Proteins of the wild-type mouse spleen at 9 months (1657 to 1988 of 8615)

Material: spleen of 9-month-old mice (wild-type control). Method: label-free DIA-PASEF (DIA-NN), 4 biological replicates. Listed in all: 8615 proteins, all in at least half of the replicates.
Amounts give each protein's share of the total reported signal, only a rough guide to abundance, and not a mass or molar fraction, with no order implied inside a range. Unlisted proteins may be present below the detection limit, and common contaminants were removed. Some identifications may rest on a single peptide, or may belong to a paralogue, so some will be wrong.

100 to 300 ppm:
Abat (4-aminobutyrate aminotransferase, mitochondrial); Ahctf1 (Protein ELYS); Ahsg (Alpha-2-HS-glycoprotein); Ak1 (Adenylate kinase isoenzyme 1); Akr1c6 (Estradiol 17 beta-dehydrogenase 5); Aldh1b1 (Aldehyde dehydrogenase X, mitochondrial); Ap3d1 (AP-3 complex subunit delta-1); Arhgef7 (Rho guanine nucleotide exchange factor 7); Arid1a (AT-rich interactive domain-containing protein 1A); Asns (Asparagine synthetase [glutamine-hydrolyzing]); Asph (Aspartyl/asparaginyl beta-hydroxylase); Atp13a1 (Endoplasmic reticulum transmembrane helix translocase); Atp2b1 (Plasma membrane calcium-transporting ATPase 1); Atp6v0d1 (V-type proton ATPase subunit d 1); Btf3l4 (Transcription factor BTF3 homolog 4); Casp8 (Caspase-8); Cbx1 (Chromobox protein homolog 1); Cd180 (CD180 antigen); Cdkn1b (Cyclin-dependent kinase inhibitor 1B); Cluh (Clustered mitochondria protein homolog); Coasy (Bifunctional coenzyme A synthase); Colgalt1 (Procollagen galactosyltransferase 1); Cox6a1 (Cytochrome c oxidase subunit 6A1, mitochondrial); Crk (Adapter molecule crk); Cul3 (Cullin-3); Cul4a (Cullin-4A); Cul5 (Cullin-5); Czib (CXXC motif containing zinc binding protein).
Dag1 (Dystroglycan 1); Dap (Death-associated protein 1); Dazap1 (DAZ-associated protein 1); Dcn (Decorin); Dglucy (D-glutamate cyclase, mitochondrial); Dhrs4 (Dehydrogenase/reductase SDR family member 4); Dmtn (Dematin); Dock11 (Dedicator of cytokinesis protein 11); Dysf (Dysferlin); Edc4 (Enhancer of mRNA-decapping protein 4); Eef1a2 (Elongation factor 1-alpha 2); Ehbp1l1 (EH domain-binding protein 1-like protein 1); Elp5 (Elongator complex protein 5); Emp3 (Epithelial membrane protein 3); Erbin (Erbin); Ermp1 (Endoplasmic reticulum metallopeptidase 1); Fgr (Tyrosine-protein kinase Fgr); Fryl (FRY like transcription coactivator); Gbp3 (Guanylate-binding protein 3); Glg1 (Golgi apparatus protein 1); Gls (Glutaminase kidney isoform, mitochondrial); Glyr1 (Cytokine-like nuclear factor N-PAC); Gp1ba (Platelet glycoprotein Ib alpha chain); H2-Eb1 (H-2 class II histocompatibility antigen, I-A beta chain); Hck (Tyrosine-protein kinase HCK); Herc4 (Probable E3 ubiquitin-protein ligase HERC4); Igkv6-15 (Immunoglobulin kappa variable 6-15); Ipo7 (Importin-7).
Itsn1 (Intersectin-1); Kank2 (KN motif and ankyrin repeat domain-containing protein 2); Klc4 (Kinesin light chain 4); Lamc1 (Laminin subunit gamma-1); Man2c1 (Alpha-mannosidase 2C1); Mat1a (S-adenosylmethionine synthase isoform type-1); Mgll (Monoglyceride lipase); Ms4a1 (B-lymphocyte antigen CD20); Mtco2 (Cytochrome c oxidase subunit 2); Mycbp (c-Myc-binding protein); Myg1 (MYG1 exonuclease); Myh7 (Myosin-7); Naaa (N-acylethanolamine-hydrolyzing acid amidase); Nat2 (Arylamine N-acetyltransferase 2); Nceh1 (Neutral cholesterol ester hydrolase 1); Ndufs6 (NADH dehydrogenase [ubiquinone] iron-sulfur protein 6, mitochondrial); Nherf2 (Na(+)/H(+) exchange regulatory cofactor NHE-RF2); Nid2 (Nidogen-2); Nomo1 (BOS complex subunit NOMO1); Npepl1 (Probable aminopeptidase NPEPL1); Nup107 (Nuclear pore complex protein Nup107); Ogt (UDP-N-acetylglucosamine--peptide N-acetylglucosaminyltransferase 110 kDa subunit); Pdap1 (28 kDa heat- and acid-stable phosphoprotein); Pdlim3 (PDZ and LIM domain protein 3); Pea15 (Astrocytic phosphoprotein PEA-15); Pfkm (ATP-dependent 6-phosphofructokinase, muscle type); Pgm3 (Phosphoacetylglucosamine mutase); Pgp (Glycerol-3-phosphate phosphatase).
Pi4ka (Phosphatidylinositol 4-kinase alpha); Ppp1r12b (Protein phosphatase 1 regulatory subunit 12B); Prrc2a (Protein PRRC2A); Psme3 (Proteasome activator complex subunit 3); Ptprj (Receptor-type tyrosine-protein phosphatase eta); QNG1 (Queuosine 5'-phosphate N-glycosylase/hydrolase); Rab1a (Ras-related protein Rab-1A); Rabep2 (Rab GTPase-binding effector protein 2); Rcn1 (Reticulocalbin-1); Rnaset2a/Rnaset2b (Ribonuclease T2-A); Rnmt (mRNA cap guanine-N(7) methyltransferase); Sar1a (small monomeric GTPase); Scarb2 (Lysosome membrane protein 2); Scfd1 (Sec1 family domain-containing protein 1); Serpinf2 (Alpha-2-antiplasmin); Shmt1 (Serine hydroxymethyltransferase, cytosolic); Srp68 (Signal recognition particle subunit SRP68); Stxbp3 (Syntaxin-binding protein 3); Syne1 (Nesprin-1); Taok3 (Serine/threonine-protein kinase TAO3); Thumpd1 (THUMP domain-containing protein 1); Tkfc (Triokinase/FMN cyclase); Tmx1 (Thioredoxin-related transmembrane protein 1); Tomm70 (Mitochondrial import receptor subunit TOM70); Tpp1 (Tripeptidyl-peptidase 1); Trappc3 (Trafficking protein particle complex subunit 3); Txndc12 (Thioredoxin domain-containing protein 12); Ufl1 (E3 UFM1-protein ligase 1).
Uox (Uricase); Vcpip1 (Deubiquitinating protein VCPIP1); Vps36 (Vacuolar protein-sorting-associated protein 36); Zpr1 (Zinc finger protein ZPR1).

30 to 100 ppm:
4931406C07Rik (RIKEN cDNA 4931406C07 gene); Aacs (Acetoacetyl-CoA synthetase); Abi1 (Abl interactor 1); Acad10 (Acyl-CoA dehydrogenase family member 10); Acox1 (Peroxisomal acyl-coenzyme A oxidase 1); Acox3 (Peroxisomal acyl-coenzyme A oxidase 3); Acsl5 (Long-chain-fatty-acid--CoA ligase 5); Acsl6 (Long-chain-fatty-acid--CoA ligase 6); Acss2 (Acetyl-coenzyme A synthetase, cytoplasmic); Adi1 (Acireductone dioxygenase); Afdn (Afadin); Agxt2 (Alanine--glyoxylate aminotransferase 2, mitochondrial); Aif1 (Allograft inflammatory factor 1); Akr7a2 (Aflatoxin B1 aldehyde reductase member 2).
Aldh1a7 (Aldehyde dehydrogenase, cytosolic 1); Aldob (Fructose-bisphosphate aldolase B); Ampd2 (AMP deaminase 2); Ankrd44 (Serine/threonine-protein phosphatase 6 regulatory ankyrin repeat subunit B); Apob (Apolipoprotein B-100); Apoc1 (Apolipoprotein C-I); Appl1 (DCC-interacting protein 13-alpha); Arf6 (ADP-ribosylation factor 6); Arhgap30 (Rho GTPase-activating protein 30); Arsa (Arylsulfatase A); Atg3 (Ubiquitin-like-conjugating enzyme ATG3); Atp1b3 (Sodium/potassium-transporting ATPase subunit beta-3); Bag3 (BAG family molecular chaperone regulator 3); Bcl6 (B-cell lymphoma 6 protein homolog).
Birc6 (Dual E2 ubiquitin-conjugating enzyme/E3 ubiquitin-protein ligase BIRC6); Bles03 (UPF0696 protein C11orf68 homolog); Blnk (B-cell linker protein); Bpnt1 (3'(2'),5'-bisphosphate nucleotidase 1); Btk (Tyrosine-protein kinase BTK); Cacybp (Calcyclin-binding protein); Cbfb (Core-binding factor subunit beta); Cbl (E3 ubiquitin-protein ligase CBL); Cbr3 (Carbonyl reductase [NADPH] 3); Cdk11b (Cyclin-dependent kinase 11B); Cdk5 (Cyclin-dependent kinase 5); Cep170 (Centrosomal protein of 170 kDa); Cggbp1 (CGG triplet repeat-binding protein 1); Cobll1 (Cordon-bleu protein-like 1).
Col4a2 (Collagen alpha-2(IV) chain); Cops5 (COP9 signalosome complex subunit 5); Cpq (Carboxypeptidase Q); Cryz (Quinone oxidoreductase); Csnk2a1 (Casein kinase II subunit alpha); Csnk2b (Casein kinase II subunit beta); Ctla2a (Protein CTLA-2-alpha); Cybc1 (Cytochrome b-245 chaperone 1); Cyp4a12a (Cytochrome P450 4A12A); Ddi2 (Protein DDI1 homolog 2); Ddx19a (ATP-dependent RNA helicase DDX19A); Dhrs7 (Dehydrogenase/reductase SDR family member 7); Dis3 (Exosome complex exonuclease RRP44); Dlg1 (Disks large homolog 1).
Dnajc2 (DnaJ homolog subfamily C member 2); Dnajc3 (DnaJ homolog subfamily C member 3); Dok1 (Docking protein 1); Dpm1 (Dolichol-phosphate mannosyltransferase subunit 1); Dpy30 (Protein dpy-30 homolog); Edf1 (Endothelial differentiation-related factor 1); Eif3j1/Eif3j2 (Eukaryotic translation initiation factor 3 subunit J-A); Eif4a2 (Eukaryotic initiation factor 4A-II); Eif4g3 (Eukaryotic translation initiation factor 4 gamma 3); Eloc (Elongin-C); Endod1 (Endonuclease domain-containing 1 protein); Enpep (Glutamyl aminopeptidase); Ensa (Alpha-endosulfine); Exoc4 (Exocyst complex component 4).
Exosc10 (Exosome complex component 10); Fah (Fumarylacetoacetase); Flnc (Filamin-C); Fmo2 (Dimethylaniline monooxygenase [N-oxide-forming] 2); Fmo5 (Flavin-containing monooxygenase 5); G3bp2 (Ras GTPase-activating protein-binding protein 2); Gak (Cyclin-G-associated kinase); Galk2 (N-acetylgalactosamine kinase); Galm (Galactose mutarotase); Gapvd1 (GTPase-activating protein and VPS9 domain-containing protein 1); Glrx (Glutaredoxin-1); Gna11 (Guanine nucleotide-binding protein subunit alpha-11); Gnai3 (Guanine nucleotide-binding protein G(i) subunit alpha-3); Gorasp2 (Golgi reassembly-stacking protein 2).
Gpx4 (Phospholipid hydroperoxide glutathione peroxidase GPX4); Gripap1 (GRIP1-associated protein 1); Gss (Glutathione synthetase); Gstm5 (Glutathione S-transferase Mu 5); Gtf2i (General transcription factor II-I); Gtpbp4 (GTP-binding protein 4); Hdgfl2 (Hepatoma-derived growth factor-related protein 2); Hgh1 (Protein HGH1 homolog); Hibadh (3-hydroxyisobutyrate dehydrogenase, mitochondrial); Hspa4l (Heat shock 70 kDa protein 4L); Ifi204 (Interferon-activable protein 204); Iigp1 (Interferon-inducible GTPase 1); Ilf2 (Interleukin enhancer-binding factor 2); Inhca (Inhibitor of carbonic anhydrase).
Irf3 (Interferon regulatory factor 3); Irgm1 (Immunity-related GTPase family M protein 1); Itpr1 (Inositol 1,4,5-trisphosphate-gated calcium channel ITPR1); Jak1 (Tyrosine-protein kinase JAK1); Kdm1a (Lysine-specific histone demethylase 1A); Kif21a (Kinesin-like protein KIF21A); Kif2a (Kinesin-like protein KIF2A); Krt7 (Keratin, type II cytoskeletal 7); Ldhb (L-lactate dehydrogenase B chain); Limch1 (LIM and calponin homology domains-containing protein 1); Lrba (Lipopolysaccharide-responsive and beige-like anchor protein); Lsm14a (Protein LSM14 homolog A); Lsm3 (U6 snRNA-associated Sm-like protein LSm3); Lsm4 (U6 snRNA-associated Sm-like protein LSm4).
Lsm8 (U6 snRNA-associated Sm-like protein LSm8); Manba (Beta-mannosidase); Map2k2 (Dual specificity mitogen-activated protein kinase kinase 2); Mettl26 (Methyltransferase-like 26); Msh6 (DNA mismatch repair protein Msh6); Myh10 (Myosin-10); Myh14 (Myosin-14); Myo1d (Unconventional myosin-Id); Myo9b (Unconventional myosin-IXb); Naxd (ATP-dependent (S)-NAD(P)H-hydrate dehydratase); Ncapd2 (Condensin complex subunit 1); Ncbp1 (Nuclear cap-binding protein subunit 1); Ncf2 (Neutrophil cytosol factor 2); Ndrg1 (Protein NDRG1).
Ndufs4 (NADH dehydrogenase [ubiquinone] iron-sulfur protein 4, mitochondrial); Ndufs5 (NADH dehydrogenase [ubiquinone] iron-sulfur protein 5); Nek7 (Serine/threonine-protein kinase Nek7); Nhlrc2 (NHL repeat-containing protein 2); Nif3l1 (NIF3-like protein 1); Nmt1 (Glycylpeptide N-tetradecanoyltransferase 1); Nolc1 (Nucleolar and coiled-body phosphoprotein 1); Nop16 (Nucleolar protein 16); Nploc4 (Nuclear protein localization protein 4 homolog); Pabpn1 (Polyadenylate-binding protein 2); Parp3 (Protein mono-ADP-ribosyltransferase PARP3); Pbdc1 (Protein PBDC1); Pdxdc1 (Pyridoxal-dependent decarboxylase domain-containing protein 1); Pgm5 (Phosphoglucomutase-like protein 5).
Pin1 (Peptidyl-prolyl cis-trans isomerase NIMA-interacting 1); Pip4k2a (Phosphatidylinositol 5-phosphate 4-kinase type-2 alpha); Plk1 (Serine/threonine-protein kinase PLK1); Plrg1 (Pleiotropic regulator 1); Pnpt1 (Polyribonucleotide nucleotidyltransferase 1, mitochondrial); Pold1 (DNA polymerase delta catalytic subunit); Polr2b (DNA-directed RNA polymerase II subunit RPB2); Ppp1r12c (Protein phosphatase 1 regulatory subunit 12C); Ppp2r2a (Serine/threonine-protein phosphatase 2A 55 kDa regulatory subunit B alpha isoform); Ppp5c (Serine/threonine-protein phosphatase 5); Preb (Guanine nucleotide-exchange factor SEC12); Prkcb (Protein kinase C beta type); Prorsd1 (Prolyl-tRNA synthetase associated domain-containing protein 1); Prpf3 (U4/U6 small nuclear ribonucleoprotein Prp3).
Prps2 (Ribose-phosphate pyrophosphokinase 2); Psmb7 (Proteasome subunit beta type-7); Psmf1 (Proteasome inhibitor PI31 subunit); Pura (Transcriptional activator protein Pur-alpha); Pycr3 (Pyrroline-5-carboxylate reductase 3); Rab27a (Ras-related protein Rab-27A); Rab32 (Ras-related protein Rab-32); Rcn2 (Reticulocalbin-2); Rcn3 (Reticulocalbin-3); Rhog (Rho-related GTP-binding protein RhoG); Rpia (Ribose-5-phosphate isomerase); Rpl36 (Large ribosomal subunit protein eL36); Rps15 (Small ribosomal subunit protein uS19); Rps24 (Small ribosomal subunit protein eS24).
Rps27l (Small ribosomal subunit protein eS27-like); Rtn3 (Reticulon-3); Scly (Selenocysteine lyase); Sec61b (Protein transport protein Sec61 subunit beta); Serping1 (Plasma protease C1 inhibitor); Sf3b5 (Splicing factor 3B subunit 5); Sh3glb2 (Endophilin-B2); Sin3a (Paired amphipathic helix protein Sin3a); Sipa1 (Signal-induced proliferation-associated protein 1); Skic8 (Superkiller complex protein 8); Slc16a1 (Monocarboxylate transporter 1); Slc25a1 (Tricarboxylate transport protein, mitochondrial); Slc25a20 (Mitochondrial carnitine/acylcarnitine carrier protein); Smarcd2 (SWI/SNF-related matrix-associated actin-dependent regulator of chromatin subfamily D member 2).
Smc4 (Structural maintenance of chromosomes protein 4); Snrnp40 (U5 small nuclear ribonucleoprotein 40 kDa protein); Snx12 (Sorting nexin-12); Spcs1 (Signal peptidase complex subunit 1); Speg (Striated muscle-specific serine/threonine-protein kinase); Srsf6 (Serine/arginine-rich splicing factor 6); Srsf9 (Serine/arginine-rich splicing factor 9); Sting1 (Stimulator of interferon genes protein); Sts (Steryl-sulfatase); Suox (Sulfite oxidase, mitochondrial); Supt6h (Transcription elongation factor SPT6); Susd2 (Sushi domain-containing protein 2); Synpo (Synaptopodin); Tbc1d15 (TBC1 domain family member 15).
Tial1 (Nucleolysin TIAR); Tiprl (TIP41-like protein); Tjp2 (Tight junction protein 2); Tnpo3 (Transportin-3); Tom1 (Target of Myb1 membrane trafficking protein); Tram1 (Translocating chain-associated membrane protein 1); Tsnax (Translin-associated protein X); Txnrd2 (Thioredoxin reductase 2, mitochondrial); Ube2l6 (Ubiquitin/ISG15-conjugating enzyme E2 L6); Ube3a (Ubiquitin-protein ligase E3A); Ugt1a1 (UDP-glucuronosyltransferase 1A1); Ugt1a5 (UDP-glucuronosyltransferase); Uqcrh (Cytochrome b-c1 complex subunit 6, mitochondrial); Usp47 (Ubiquitin carboxyl-terminal hydrolase 47).
Vac14 (Protein VAC14 homolog); Vamp8 (Vesicle-associated membrane protein 8); Vps35l (VPS35 endosomal protein-sorting factor-like); Vti1b (Vesicle transport through interaction with t-SNAREs homolog 1B); Washc5 (WASH complex subunit 5); Zmpste24 (CAAX prenyl protease 1 homolog).